Elongation factor 4 (lepA), Clostridioides difficile [Q182F4]

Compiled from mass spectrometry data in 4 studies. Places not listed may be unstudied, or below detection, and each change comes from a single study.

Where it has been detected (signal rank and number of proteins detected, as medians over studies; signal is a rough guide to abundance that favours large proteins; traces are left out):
  spores  #200 of 1100 (1 study)
  cultured cells (Clostridioides difficile with Agathobacter rectalis)  #470 of 1700 (1 study)
  cultured cells  #480 of 1600 (3 studies, 480 to 490)